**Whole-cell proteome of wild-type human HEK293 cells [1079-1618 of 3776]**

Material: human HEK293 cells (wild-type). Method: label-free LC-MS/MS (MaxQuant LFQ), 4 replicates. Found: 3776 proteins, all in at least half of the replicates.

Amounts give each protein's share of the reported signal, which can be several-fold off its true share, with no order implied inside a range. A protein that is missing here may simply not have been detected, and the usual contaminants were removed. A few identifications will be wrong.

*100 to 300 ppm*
AAAS (Aladin); ABRACL (Costars family protein ABRACL); AIP (AH receptor-interacting protein); AP3B1 (AP-3 complex subunit beta-1); AP3D1 (AP-3 complex subunit delta-1); ATP5ME (ATP synthase F(0) complex subunit e, mitochondrial); ATP5MF (ATP synthase F(0) complex subunit f, mitochondrial); ATP5PB (ATP synthase peripheral stalk subunit b, mitochondrial); BCAS2 (Pre-mRNA-splicing factor SPF27); CAPN2 (Calpain-2 catalytic subunit).
CARM1 (Histone-arginine methyltransferase CARM1); CCDC86 (Coiled-coil domain-containing protein 86); CCNB1 (G2/mitotic-specific cyclin-B1); CD81 (CD81 antigen); CDK2 (Cyclin-dependent kinase 2); CELF1 (CUGBP Elav-like family member 1); CHCHD3 (MICOS complex subunit MIC19); CHERP (Calcium homeostasis endoplasmic reticulum protein); COLGALT1 (Procollagen galactosyltransferase 1); CTBP1 (C-terminal-binding protein 1).
CUL3 (Cullin-3); DBNL (Drebrin-like protein); DDAH1 (N(G),N(G)-dimethylarginine dimethylaminohydrolase 1); DDX54 (ATP-dependent RNA helicase DDX54); DPP3 (Dipeptidyl peptidase 3); EHD1 (EH domain-containing protein 1); ELOB (Elongin-B); EWSR1 (RNA-binding protein EWS); FHL1 (Four and a half LIM domains protein 1); FKBP10 (Peptidyl-prolyl cis-trans isomerase FKBP10).
FKBP1A (Peptidyl-prolyl cis-trans isomerase FKBP1A); GATD3 (Glutamine amidotransferase-like class 1 domain-containing protein 3, mitochondrial); GLS (Glutaminase kidney isoform, mitochondrial); HMGA1 (High mobility group protein HMG-I/HMG-Y); HSDL2 (Hydroxysteroid dehydrogenase-like protein 2); IGF2BP2 (Insulin-like growth factor 2 mRNA-binding protein 2); IGF2R (Cation-independent mannose-6-phosphate receptor); LRRC41 (Leucine-rich repeat-containing protein 41); LSM2 (U6 snRNA-associated Sm-like protein LSm2); LSM3 (U6 snRNA-associated Sm-like protein LSm3).
MAT2B (Methionine adenosyltransferase 2 subunit beta); MRTO4 (mRNA turnover protein 4 homolog); MTAP (S-methyl-5'-thioadenosine phosphorylase); MTHFD1L (Monofunctional C1-tetrahydrofolate synthase, mitochondrial); NAXE (NAD(P)H-hydrate epimerase); NCAPH (Condensin complex subunit 2); NCKAP1 (Nck-associated protein 1); NCOA5 (Nuclear receptor coactivator 5); NDUFA9 (NADH dehydrogenase [ubiquinone] 1 alpha subcomplex subunit 9, mitochondrial); NDUFS2 (NADH dehydrogenase [ubiquinone] iron-sulfur protein 2, mitochondrial).
NDUFS3 (NADH dehydrogenase [ubiquinone] iron-sulfur protein 3, mitochondrial); NUP107 (Nuclear pore complex protein Nup107); OCIAD1 (OCIA domain-containing protein 1); PDCD6 (Programmed cell death protein 6); PFDN1 (Prefoldin subunit 1); PHF5A (PHD finger-like domain-containing protein 5A); PIN4 (Peptidyl-prolyl cis-trans isomerase NIMA-interacting 4); PPA2 (Inorganic pyrophosphatase 2, mitochondrial); PPAT (Amidophosphoribosyltransferase); PRIM2 (DNA primase large subunit).
PRKAR1A (cAMP-dependent protein kinase type I-alpha regulatory subunit); PRPF31 (U4/U6 small nuclear ribonucleoprotein Prp31); PSMB4 (Proteasome subunit beta type-4); PYCR2 (Pyrroline-5-carboxylate reductase 2); RAB21 (Ras-related protein Rab-21); RAD21 (Double-strand-break repair protein rad21 homolog); RIF1 (Telomere-associated protein RIF1); RPL7L1 (Ribosomal protein uL30-like); RTN4 (Reticulon-4); S100A11 (Protein S100-A11).
SAP18 (Histone deacetylase complex subunit SAP18); SART3 (Spliceosome associated factor 3, U4/U6 recycling protein); SCFD1 (Sec1 family domain-containing protein 1); SH3GL1 (Endophilin-A2); SLC25A1 (Tricarboxylate transport protein, mitochondrial); SRP54 (Signal recognition particle subunit SRP54); SRPK1 (SRSF protein kinase 1); SSR4 (Translocon-associated protein subunit delta); STAG2 (Cohesin subunit SA-2); STRBP (Spermatid perinuclear RNA-binding protein).
STT3A (Dolichyl-diphosphooligosaccharide--protein glycosyltransferase subunit STT3A); SYNE2 (Nesprin-2); TIA1 (Cytotoxic granule associated RNA binding protein TIA1); TOMM22 (Mitochondrial import receptor subunit TOM22 homolog); TRA2A (Transformer-2 protein homolog alpha); TXLNA (Alpha-taxilin); UBR4 (E3 ubiquitin-protein ligase UBR4); UQCRFS1/UQCRFS1P1 (Cytochrome b-c1 complex subunit Rieske, mitochondrial); USP10 (Ubiquitin carboxyl-terminal hydrolase 10); UTP14A (U3 small nucleolar RNA-associated protein 14 homolog A).
UTP20 (Small subunit processome component 20 homolog); WDR12 (Ribosome biogenesis protein WDR12); WDR3 (WD repeat-containing protein 3); ZC3H14 (Zinc finger CCCH domain-containing protein 14); ZC3H15 (Zinc finger CCCH domain-containing protein 15).

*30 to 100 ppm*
AASDHPPT (L-aminoadipate-semialdehyde dehydrogenase-phosphopantetheinyl transferase); AATF (Protein AATF); ABCC1 (Multidrug resistance-associated protein 1); ABCD3 (ATP-binding cassette sub-family D member 3); ABCF2 (ATP-binding cassette sub-family F member 2); ACAA2 (3-ketoacyl-CoA thiolase, mitochondrial); ACAD9 (Complex I assembly factor ACAD9, mitochondrial); ACADM (Medium-chain specific acyl-CoA dehydrogenase, mitochondrial); ACADSB (Short/branched chain specific acyl-CoA dehydrogenase, mitochondrial); ACP1 (Low molecular weight phosphotyrosine protein phosphatase); ADI1 (Acireductone dioxygenase); ADRM1 (Proteasomal ubiquitin receptor ADRM1); AGL (Glycogen debranching enzyme); AKAP12 (A-kinase anchor protein 12); AKR7A2 (Aflatoxin B1 aldehyde reductase member 2); ALDH1B1 (Aldehyde dehydrogenase X, mitochondrial); ALDH5A1 (Succinate-semialdehyde dehydrogenase, mitochondrial); ANKHD1 (Ankyrin repeat and KH domain-containing protein 1).
ANXA11 (Annexin A11); ANXA7 (Annexin A7); AP1B1 (AP-1 complex subunit beta-1); AP1G1 (AP-1 complex subunit gamma-1); AP2A1 (AP-2 complex subunit alpha-1); AP2M1 (AP-2 complex subunit mu); AP3M1 (AP-3 complex subunit mu-1); APMAP (Adipocyte plasma membrane-associated protein); ARF5 (ADP-ribosylation factor 5); ARL3 (ADP-ribosylation factor-like protein 3); ARMC6 (Armadillo repeat-containing protein 6); ARPC1A (Actin-related protein 2/3 complex subunit 1A); ARPC1B (Actin-related protein 2/3 complex subunit 1B); ARPC2 (Actin-related protein 2/3 complex subunit 2); ARPC3 (Actin-related protein 2/3 complex subunit 3); ARPC4 (Actin-related protein 2/3 complex subunit 4); ATP6V0A1 (V-type proton ATPase 116 kDa subunit a 1); BCAT2 (Branched-chain-amino-acid aminotransferase, mitochondrial).
BICD2 (Protein bicaudal D homolog 2); BLVRA (Biliverdin reductase A); BRD3 (Bromodomain-containing protein 3); CADM1 (Cell adhesion molecule 1); CALD1 (Caldesmon); CAPN1 (Calpain-1 catalytic subunit); CASP3 (Caspase-3); CAST (Calpastatin); CAT (Catalase); CCDC124 (Coiled-coil domain-containing protein 124); CCDC6 (Coiled-coil domain-containing protein 6); CD2AP (CD2-associated protein); CDC73 (Parafibromin); CEBPZ (CCAAT/enhancer-binding protein zeta); CENPV (Centromere protein V); CFL2 (Cofilin-2); CHMP4B (Charged multivesicular body protein 4b); CIAPIN1 (Anamorsin).
CISD2 (CDGSH iron-sulfur domain-containing protein 2); CLIC4 (Chloride intracellular channel protein 4); CLINT1 (Clathrin interactor 1); CLPP (ATP-dependent Clp protease proteolytic subunit, mitochondrial); CLPX (ATP-dependent clpX-like chaperone, mitochondrial); CLTB (Clathrin light chain B); CLUH (Clustered mitochondria protein homolog); CNP (2',3'-cyclic-nucleotide 3'-phosphodiesterase); CNPY3 (Protein canopy homolog 3); COMT (Catechol O-methyltransferase); COPG2 (Coatomer subunit gamma-2); COPS6 (COP9 signalosome complex subunit 6); COPS8 (COP9 signalosome complex subunit 8); CORO1B (Coronin-1B); CORO7 (Coronin-7); COX7A2 (Cytochrome c oxidase subunit 7A2, mitochondrial); CPOX (Oxygen-dependent coproporphyrinogen-III oxidase, mitochondrial); CPSF1 (Cleavage and polyadenylation specificity factor subunit 1).
CPSF2 (Cleavage and polyadenylation specificity factor subunit 2); CPSF3 (Cleavage and polyadenylation specificity factor subunit 3); CRKL (Crk-like protein); CRYZ (Quinone oxidoreductase); CSNK2A2 (Casein kinase II subunit alpha'); CUL1 (Cullin-1); CUL4B (Cullin-4B); CWC15 (Spliceosome-associated protein CWC15 homolog); CYFIP1 (Cytoplasmic FMR1-interacting protein 1); CYP51A1 (Lanosterol 14-alpha demethylase); CYRIB (CYFIP-related Rac1 interactor B); DCTPP1 (dCTP pyrophosphatase 1); DCXR (L-xylulose reductase); DDX20 (Probable ATP-dependent RNA helicase DDX20); DDX23 (Probable ATP-dependent RNA helicase DDX23); DDX24 (ATP-dependent RNA helicase DDX24); DDX39A (ATP-dependent RNA helicase DDX39A); DDX52 (Probable ATP-dependent RNA helicase DDX52).
DDX56 (Probable ATP-dependent RNA helicase DDX56); DECR1 (2,4-dienoyl-CoA reductase [(3E)-enoyl-CoA-producing], mitochondrial); DENR (Density-regulated protein); DHFR (Dihydrofolate reductase); DLST (Dihydrolipoyllysine-residue succinyltransferase component of 2-oxoglutarate dehydrogenase complex, mitochondrial); DNAAF5 (Dynein axonemal assembly factor 5); DNAJA3 (DnaJ homolog subfamily A member 3, mitochondrial); DNAJC9 (DnaJ homolog subfamily C member 9); DNTTIP2 (Deoxynucleotidyltransferase terminal-interacting protein 2); DPF2 (Zinc finger protein ubi-d4); DPY30 (Protein dpy-30 homolog); DSG2 (Desmoglein-2); DST (Dystonin); DYNC1I2 (Cytoplasmic dynein 1 intermediate chain 2); DYNLRB1/DYNLRB2 (Dynein light chain roadblock-type 1); ECH1 (Delta(3,5)-Delta(2,4)-dienoyl-CoA isomerase, mitochondrial); ECI1 (Enoyl-CoA delta isomerase 1, mitochondrial); ECI2 (Enoyl-CoA delta isomerase 2).
EDC3 (Enhancer of mRNA-decapping protein 3); EEA1 (Early endosome antigen 1); EEF1A2 (Elongation factor 1-alpha 2); EEF1E1 (Eukaryotic translation elongation factor 1 epsilon-1); EIF2A (Eukaryotic translation initiation factor 2A); EIF2AK2 (Interferon-induced, double-stranded RNA-activated protein kinase); EIF2B1 (Translation initiation factor eIF2B subunit alpha); EIF2B3 (Translation initiation factor eIF2B subunit gamma); EIF4E (Eukaryotic translation initiation factor 4E); EMC1 (ER membrane protein complex subunit 1); ENO2 (Gamma-enolase); ENSA (Alpha-endosulfine); ENY2 (Transcription and mRNA export factor ENY2); EPB41L3 (Band 4.1-like protein 3); EPN1 (Epsin-1); ERLIN2 (Erlin-2); EXOSC3 (Exosome complex component RRP40); EXOSC4 (Exosome complex component RRP41).
FAM98B (Protein FAM98B); FDPS (Farnesyl pyrophosphate synthase); FDXR (NADPH:adrenodoxin oxidoreductase, mitochondrial); FECH (Ferrochelatase, mitochondrial); FERMT2 (Fermitin family homolog 2); FIP1L1 (Pre-mRNA 3'-end-processing factor FIP1); FKBP5 (Peptidyl-prolyl cis-trans isomerase FKBP5); FKBP8 (Peptidyl-prolyl cis-trans isomerase FKBP8); FLNC (Filamin-C); FLOT1 (Flotillin-1); FLOT2 (Flotillin-2); G6PD (Glucose-6-phosphate 1-dehydrogenase); GATAD2B (Transcriptional repressor p66-beta); GDI1 (Rab GDP dissociation inhibitor alpha); GEMIN5 (Gem-associated protein 5); GFM1 (Elongation factor G, mitochondrial); GFPT1 (Glutamine--fructose-6-phosphate aminotransferase [isomerizing] 1); GGH (Gamma-glutamyl hydrolase).
GIGYF2 (GRB10-interacting GYF protein 2); GLOD4 (Glyoxalase domain-containing protein 4); GLYR1 (Cytokine-like nuclear factor N-PAC); GMFB (Glia maturation factor beta); GORASP2 (Golgi reassembly-stacking protein 2); GPD2 (Glycerol-3-phosphate dehydrogenase, mitochondrial); GSR (Glutathione reductase, mitochondrial); GTF3C1 (General transcription factor 3C polypeptide 1); GTF3C4 (General transcription factor 3C polypeptide 4); GTF3C5 (General transcription factor 3C polypeptide 5); HAGH (Hydroxyacylglutathione hydrolase, mitochondrial); HBS1L (HBS1-like protein); HDAC1 (Histone deacetylase 1); HDGFL2 (Hepatoma-derived growth factor-related protein 2); HDHD5 (Haloacid dehalogenase-like hydrolase domain-containing 5); HECTD1 (E3 ubiquitin-protein ligase HECTD1); HEXB (Beta-hexosaminidase subunit beta); HGH1 (Protein HGH1 homolog).
HLA-A (HLA class I histocompatibility antigen, A alpha chain); HMGN2 (Non-histone chromosomal protein HMG-17); HNRNPLL (Heterogeneous nuclear ribonucleoprotein L-like); IDH1 (Isocitrate dehydrogenase [NADP] cytoplasmic); IK (Protein Red); ILKAP (Integrin-linked kinase-associated serine/threonine phosphatase 2C); ILVBL (2-hydroxyacyl-CoA lyase 2); IPO9 (Importin-9); IRF2BP2 (Interferon regulatory factor 2-binding protein 2); ISOC1 (Isochorismatase domain-containing protein 1); ISOC2 (Isochorismatase domain-containing protein 2); ISYNA1 (Inositol-3-phosphate synthase 1); JPT1 (Jupiter microtubule associated homolog 1); JUP (Junction plakoglobin); KIFBP (KIF-binding protein); KLC1 (Kinesin light chain 1); KPNA1 (Importin subunit alpha-5); KPNA3 (Importin subunit alpha-4).
KRR1 (KRR1 small subunit processome component homolog); LAMTOR1 (Ragulator complex protein LAMTOR1); LAMTOR3 (Ragulator complex protein LAMTOR3); LAS1L (Ribosomal biogenesis protein LAS1L); LIMA1 (LIM domain and actin-binding protein 1); LIN7C (Protein lin-7 homolog C); LRRC40 (Leucine-rich repeat-containing protein 40); LSM4 (U6 snRNA-associated Sm-like protein LSm4); LSM5 (U6 snRNA-associated Sm-like protein LSm5); LSM8 (U6 snRNA-associated Sm-like protein LSm8); LYAR (Cell growth-regulating nucleolar protein); MACF1 (Microtubule-actin cross-linking factor 1, isoforms 1/2/3/4/5); MAGED2 (Melanoma-associated antigen D2); MANF (Mesencephalic astrocyte-derived neurotrophic factor); MARCKSL1 (MARCKS-related protein); MBD3 (Methyl-CpG-binding domain protein 3); MEX3D/MEX3A/MEX3B/… (RNA-binding protein MEX3D); MMS19 (MMS19 nucleotide excision repair protein homolog).
MOGS (Mannosyl-oligosaccharide glucosidase); MOV10 (Helicase MOV-10); MPHOSPH10 (U3 small nucleolar ribonucleoprotein protein MPP10); MRPL11 (Large ribosomal subunit protein uL11m); MRPL13 (Large ribosomal subunit protein uL13m); MRPL15 (Large ribosomal subunit protein uL15m); MRPL3 (Large ribosomal subunit protein uL3m); MRPL39 (Large ribosomal subunit protein mL39); MRPL4 (Large ribosomal subunit protein uL4m); MRPS2 (Small ribosomal subunit protein uS2m); MRPS22 (Small ribosomal subunit protein mS22); MRPS27 (Small ribosomal subunit protein mS27); MRPS34 (Small ribosomal subunit protein mS34); MTPN (Myotrophin); MYDGF (Myeloid-derived growth factor); MYEF2 (Myelin expression factor 2); MYG1 (MYG1 exonuclease); NAA25 (N-alpha-acetyltransferase 25, NatB auxiliary subunit).
NADK2 (NAD kinase 2, mitochondrial); NCAPG (Condensin complex subunit 3); NCLN (BOS complex subunit NCLN); NDRG3 (Protein NDRG3); NDUFA10 (NADH dehydrogenase [ubiquinone] 1 alpha subcomplex subunit 10, mitochondrial); NDUFAB1 (Acyl carrier protein, mitochondrial); NDUFAF4 (NADH dehydrogenase [ubiquinone] 1 alpha subcomplex assembly factor 4); NDUFV2 (NADH dehydrogenase [ubiquinone] flavoprotein 2, mitochondrial); NEDD8 (Ubiquitin-like protein NEDD8); NELFB (Negative elongation factor B); NELFE (Negative elongation factor E); NHP2 (H/ACA ribonucleoprotein complex subunit 2); NIPBL (Nipped-B-like protein); NIPSNAP1 (Protein NipSnap homolog 1); NOC2L (Nucleolar complex protein 2 homolog); NOC3L (Nucleolar complex protein 3 homolog); NOL11 (Nucleolar protein 11); NOL9 (Polynucleotide 5'-hydroxyl-kinase NOL9).
NOP14 (Nucleolar protein 14); NPC1 (NPC intracellular cholesterol transporter 1); NPM3 (Nucleoplasmin-3); NRDC (Nardilysin); NSA2 (Ribosome biogenesis protein NSA2 homolog); NSDHL (Sterol-4-alpha-carboxylate 3-dehydrogenase, decarboxylating); NTPCR (Cancer-related nucleoside-triphosphatase); NUCB1 (Nucleobindin-1); NUCKS1 (Nuclear ubiquitous casein and cyclin-dependent kinase substrate 1); NUDT19 (Acyl-coenzyme A diphosphatase NUDT19); NUDT5 (ADP-sugar pyrophosphatase); NUP188 (Nucleoporin NUP188); NUP88 (Nuclear pore complex protein Nup88); NXF1 (Nuclear RNA export factor 1); OPA1 (Dynamin-like GTPase OPA1, mitochondrial); OSBP (Oxysterol-binding protein 1); P3H1 (Prolyl 3-hydroxylase 1); P4HA1 (Prolyl 4-hydroxylase subunit alpha-1).
PABIR2 (PABIR family member 2); PAFAH1B3 (Platelet-activating factor acetylhydrolase IB subunit alpha1); PAPOLA (Poly(A) polymerase alpha); PBRM1 (Protein polybromo-1); PCNP (PEST proteolytic signal-containing nuclear protein); PDCD4 (Programmed cell death protein 4); PDLIM5 (PDZ and LIM domain protein 5); PEPD (Xaa-Pro dipeptidase); PFKL (ATP-dependent 6-phosphofructokinase, liver type); PGM2 (Phosphopentomutase); PHF6 (PHD finger protein 6); PHIP (PH-interacting protein); PICALM (Phosphatidylinositol-binding clathrin assembly protein); PITPNB (Phosphatidylinositol transfer protein beta isoform); PKN2 (Serine/threonine-protein kinase N2); PLIN3 (Perilipin-3); PNO1 (RNA-binding protein PNO1); PNPT1 (Polyribonucleotide nucleotidyltransferase 1, mitochondrial).
POFUT1 (GDP-fucose protein O-fucosyltransferase 1); POGLUT3 (Protein O-glucosyltransferase 3); POGZ (Pogo transposable element with ZNF domain); POLA2 (DNA polymerase alpha subunit B); POLE3 (DNA polymerase epsilon subunit 3); POLR1C (DNA-directed RNA polymerases I and III subunit RPAC1); POLR2E (DNA-directed RNA polymerases I, II, and III subunit RPABC1); POLR2H (DNA-directed RNA polymerases I, II, and III subunit RPABC3); POR (NADPH--cytochrome P450 reductase); PPAN (Suppressor of SWI4 1 homolog); PPID (Peptidyl-prolyl cis-trans isomerase D); PPIL1 (Peptidyl-prolyl cis-trans isomerase-like 1); PPM1H (Protein phosphatase 1H); PPP1CB (Serine/threonine-protein phosphatase PP1-beta catalytic subunit); PPP1R7 (Protein phosphatase 1 regulatory subunit 7); PPP1R8 (Nuclear inhibitor of protein phosphatase 1); PPP2R5D (Serine/threonine-protein phosphatase 2A 56 kDa regulatory subunit delta isoform); PPP6C (Serine/threonine-protein phosphatase 6 catalytic subunit).
PPT1 (Palmitoyl-protein thioesterase 1); PQBP1 (Polyglutamine-binding protein 1); PRKAR2A (cAMP-dependent protein kinase type II-alpha regulatory subunit); PRKRA (Interferon-inducible double-stranded RNA-dependent protein kinase activator A); PRPF3 (U4/U6 small nuclear ribonucleoprotein Prp3); PRPF4 (U4/U6 small nuclear ribonucleoprotein Prp4); PRPSAP2 (Phosphoribosyl pyrophosphate synthase-associated protein 2); PRXL2A (Peroxiredoxin-like 2A); PSMD10 (26S proteasome non-ATPase regulatory subunit 10); PSMD4 (26S proteasome non-ATPase regulatory subunit 4); PSMF1 (Proteasome inhibitor PI31 subunit); PTCD3 (Small ribosomal subunit protein mS39); PTMS (Parathymosin); PTPN1 (Tyrosine-protein phosphatase non-receptor type 1); PTRH2 (Peptidyl-tRNA hydrolase 2, mitochondrial); PUM1 (Pumilio homolog 1); PUM3 (Pumilio homolog 3); PWP1 (Periodic tryptophan protein 1 homolog).
PWP2 (Periodic tryptophan protein 2 homolog); PYCR1 (Pyrroline-5-carboxylate reductase 1, mitochondrial); QKI (KH domain-containing RNA-binding protein QKI); RAB2A (Ras-related protein Rab-2A); RANBP3 (Ran-binding protein 3); RAVER1 (Ribonucleoprotein PTB-binding 1); RBM10 (RNA-binding protein 10); RBM15 (RNA-binding protein 15); RBM26 (RNA-binding protein 26); RCL1 (RNA 3'-terminal phosphate cyclase-like protein); RCN2 (Reticulocalbin-2); REEP5 (Receptor expression-enhancing protein 5); REXO4 (RNA exonuclease 4); RFC1 (Replication factor C subunit 1); RFC2 (Replication factor C subunit 2); RFC4 (Replication factor C subunit 4); RHOT2 (Mitochondrial Rho GTPase 2); RING1 (E3 ubiquitin-protein ligase RING1).
RNASEH2A (Ribonuclease H2 subunit A); RNF20 (E3 ubiquitin-protein ligase BRE1A); RPL39P5/RPL39 (Putative ribosomal protein eL39-like 5); RPP30 (Ribonuclease P protein subunit p30); RRP15 (RRP15-like protein); RTN3 (Reticulon-3); SACM1L (Phosphatidylinositol-3-phosphatase SAC1); SAFB2 (Scaffold attachment factor B2); SAMHD1 (Deoxynucleoside triphosphate triphosphohydrolase SAMHD1); SAMM50 (Sorting and assembly machinery component 50 homolog); SBDS (Ribosome maturation protein SBDS); SCARB2 (Lysosome membrane protein 2); SCP2 (Sterol carrier protein 2); SDHB (Succinate dehydrogenase [ubiquinone] iron-sulfur subunit, mitochondrial); SEC16A (Protein transport protein Sec16A); SEC23B (Protein transport protein Sec23B); SEC23IP (SEC23-interacting protein); SEC24C (Protein transport protein Sec24C).
SEC63 (Translocation protein SEC63 homolog); SEH1L (Nucleoporin SEH1); SEPHS1 (Selenide, water dikinase 1); SF3B5 (Splicing factor 3B subunit 5); SKIC3 (Superkiller complex protein 3); SKIC8 (Superkiller complex protein 8); SLC16A1 (Monocarboxylate transporter 1); SLC1A5 (Neutral amino acid transporter B(0)); SLC25A10 (Mitochondrial dicarboxylate carrier); SLC25A24 (Mitochondrial adenyl nucleotide antiporter SLC25A24); SLC25A4 (ADP/ATP translocase 1); SLK (STE20-like serine/threonine-protein kinase); SLTM (SAFB-like transcription modulator); SMAP (Small acidic protein); SMARCC1 (SWI/SNF complex subunit SMARCC1); SMARCE1 (SWI/SNF-related matrix-associated actin-dependent regulator of chromatin subfamily E member 1); SNRPA (U1 small nuclear ribonucleoprotein A); SNRPB2 (U2 small nuclear ribonucleoprotein B'').
SNX3 (Sorting nexin-3); SNX5 (Sorting nexin-5); SNX6 (Sorting nexin-6); SORD (Sorbitol dehydrogenase); SPAG9 (C-Jun-amino-terminal kinase-interacting protein 4); SPCS2 (Signal peptidase complex subunit 2); SPTLC1 (Serine palmitoyltransferase 1); SRRM1 (Serine/arginine repetitive matrix protein 1); SRSF11 (Serine/arginine-rich splicing factor 11); STK26 (Serine/threonine-protein kinase 26); SUCLA2 (Succinate--CoA ligase [ADP-forming] subunit beta, mitochondrial); SUCLG2 (Succinate--CoA ligase [GDP-forming] subunit beta, mitochondrial); SUGP2 (SURP and G-patch domain-containing protein 2); SUMO1 (Small ubiquitin-related modifier 1); SUN2 (SUN domain-containing protein 2); SUPT6H (Transcription elongation factor SPT6); SURF6 (Surfeit locus protein 6); SYAP1 (Synapse-associated protein 1).
SYMPK (Symplekin); SYNE1 (Nesprin-1); TACO1 (Translational activator of cytochrome c oxidase 1); TBC1D15 (TBC1 domain family member 15); TBCE (Tubulin-specific chaperone E); TBRG4 (FAST kinase domain-containing protein 4); TCEA1 (Transcription elongation factor A protein 1); TCF25 (Ribosome quality control complex subunit TCF25); TES (Testin); TEX10 (Testis-expressed protein 10); THOC6 (THO complex subunit 6); THOP1 (Thimet oligopeptidase); TIAL1 (Nucleolysin TIAR); TIMM23/TIMM23B (Mitochondrial import inner membrane translocase subunit Tim23); TIPRL (TIP41-like protein); TM9SF3 (Transmembrane 9 superfamily member 3); TMA16 (Translation machinery-associated protein 16); TMED9 (Transmembrane emp24 domain-containing protein 9).
TMEM109 (Voltage-gated monoatomic cation channel TMEM109); TMX1 (Thioredoxin-related transmembrane protein 1); TNPO3 (Transportin-3); TOMM70 (Mitochondrial import receptor subunit TOM70); TOR1AIP1 (Torsin-1A-interacting protein 1); TPD52 (Tumor protein D52); TPM1 (Tropomyosin alpha-1 chain); TPX2 (Targeting protein for Xklp2); TRIM25 (E3 ubiquitin/ISG15 ligase TRIM25); TRIP12 (E3 ubiquitin-protein ligase TRIP12); TRIP13 (Pachytene checkpoint protein 2 homolog); TRMT112 (Multifunctional methyltransferase subunit TRM112-like protein); TSN (Translin); TSNAX (Translin-associated protein X); TTC1 (Tetratricopeptide repeat protein 1); TUBB2A (Tubulin beta-2A chain); TUBB3 (Tubulin beta-3 chain); TUBB4A (Tubulin beta-4A chain).
TUBG1/TUBG2 (Tubulin gamma-1 chain); TXNDC12 (Thioredoxin domain-containing protein 12); U2SURP (U2 snRNP-associated SURP motif-containing protein); UBA3 (NEDD8-activating enzyme E1 catalytic subunit); UCHL5 (Ubiquitin carboxyl-terminal hydrolase isozyme L5); UGDH (UDP-glucose 6-dehydrogenase); UNC45A (Protein unc-45 homolog A); UQCRB (Cytochrome b-c1 complex subunit 7); USP39 (Ubiquitin carboxyl-terminal hydrolase 39); UTP15 (U3 small nucleolar RNA-associated protein 15 homolog); UTP18 (U3 small nucleolar RNA-associated protein 18 homolog); UTP4 (U3 small nucleolar RNA-associated protein 4 homolog); VPS26A (Vacuolar protein sorting-associated protein 26A); VPS4B (Vacuolar protein sorting-associated protein 4B); VRK1 (Serine/threonine-protein kinase VRK1); VTA1 (Vacuolar protein sorting-associated protein VTA1 homolog); WDR75 (WD repeat-containing protein 75); WDR82 (WD repeat-containing protein 82).
XPNPEP1 (Xaa-Pro aminopeptidase 1); XPOT (Exportin-T); XRN1 (5'-3' exoribonuclease 1); YARS2 (Tyrosine--tRNA ligase, mitochondrial); YLPM1 (YLP motif-containing protein 1); YTHDF2 (YTH domain-containing family protein 2); YTHDF3 (YTH domain-containing family protein 3); ZC3H11A (Zinc finger CCCH domain-containing protein 11A); ZMPSTE24 (CAAX prenyl protease 1 homolog); ZNF638 (Zinc finger protein 638); ZRANB2 (Zinc finger Ran-binding domain-containing protein 2); ZW10 (Centromere/kinetochore protein zw10 homolog); ZYX (Zyxin).